**At1g19990, Nucleolin in Arabidopsis thaliana**

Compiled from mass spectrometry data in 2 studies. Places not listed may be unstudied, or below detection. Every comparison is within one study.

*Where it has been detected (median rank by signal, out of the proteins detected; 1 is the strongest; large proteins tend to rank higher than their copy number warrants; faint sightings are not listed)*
  whole plant	no. 6200 of 10000 (1 study)

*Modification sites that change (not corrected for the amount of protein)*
  S178 and/or S179 and/or T187 phosphorylation (AT1G19990): Arabidopsis thaliana suspension cell cultures | phosphate vs phosphate-starved | 35x higher (n=4)
  S178 and/or S179 and/or T187 phosphorylation (AT1G19990): Arabidopsis thaliana suspension cell cultures | phosphite vs phosphate-starved | 11x higher (n=3)